Equus caballus APIP, Methylthioribulose-1-phosphate dehydratase

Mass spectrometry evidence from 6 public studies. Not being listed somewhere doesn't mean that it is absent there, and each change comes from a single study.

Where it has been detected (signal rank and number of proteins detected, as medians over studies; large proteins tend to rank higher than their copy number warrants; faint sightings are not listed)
myofibroblasts	#1500 of 3200 (1 study)
left atrium	#1700 of 3100 (3 studies, 1300 to 2600)
left ventricle	#1900 of 3600 (2 studies, 1300 to 2600)
superficial digital flexor tendon	#2200 of 4600 (1 study)
right atrium	#2100 of 3900 (2 studies, 1200 to 2900)
common digital extensor tendon	#2200 of 3800 (1 study)
articular cartilage	#2000 of 3000 (1 study)
deep digital flexor tendon	#2400 of 3900 (1 study)
right ventricle	#2800 of 4600 (1 study)